## F1S9H7 – Ig-like domain-containing protein in Sus scrofa

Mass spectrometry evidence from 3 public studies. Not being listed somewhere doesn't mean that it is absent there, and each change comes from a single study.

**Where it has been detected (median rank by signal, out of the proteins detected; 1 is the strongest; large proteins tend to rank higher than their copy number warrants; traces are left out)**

- lung — #940 of 6100 (1 study)

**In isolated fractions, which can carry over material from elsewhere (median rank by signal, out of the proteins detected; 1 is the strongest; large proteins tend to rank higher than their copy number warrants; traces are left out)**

- blood plasma, depleted of abundant proteins — #86 of 1100 (1 study)

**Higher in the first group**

- skeletal muscle (tibialis cranialis) of 3.5-month-old pigs | Duchenne muscular dystrophy model (DMD exon 52 deletion) vs wild type | 2.8× (n=3)